**Homo sapiens ARSJ, Arylsulfatase J**

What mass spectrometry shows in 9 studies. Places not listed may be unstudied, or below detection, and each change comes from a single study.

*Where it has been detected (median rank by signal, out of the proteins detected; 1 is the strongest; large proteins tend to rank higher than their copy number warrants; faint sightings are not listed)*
* IMR-90 cells; no. 2000 of 7500 (1 study)
* HFFF2 cells; no. 3000 of 6700 (1 study)
* MRC-5 cells (Homo sapiens with Simian adenovirus Y25 with Severe acute respiratory syndrome coronavirus 2); no. 3900 of 5900 (1 study)
* MRC-5 cells; no. 4000 of 5900 (1 study)
* TIG-3 cells; no. 4600 of 6700 (1 study)
* PSN1 cells; no. 5500 of 8900 (1 study)

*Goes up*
* pro-fibrotic conditions (no bFGF, higher seeding density) vs control (bFGF), in decellularized extracellular matrix deposited by iPSC-derived cardiac fibroblasts: 4.1× (n=3)

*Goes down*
* chronic heat stress 39 °C for 4 days vs 37 °C, Hsp90α knockout, in human HEK293T cells: 2.3× (n=3)
* Inflachromene (5 days) vs untreated, in proliferative early-passage human IMR90 lung fibroblasts: 1.9× (n=3)
* serum starvation (0.01% FBS, 1 day) vs complete medium, in proliferative early-passage human IMR90 lung fibroblasts: 1.5× (n=3)
* hydrogen peroxide (2 h, lysed 24 h later) vs untreated, in proliferative early-passage human IMR90 lung fibroblasts: 2.8× (n=3)
* compound T (48 h) vs DMSO, in human NCI-H660 cells: 1.7× (n=3)
* differentiation for 10 days vs undifferentiated, wild type, in human SH-SY5Y neuroblastoma cells: 3× (n=3)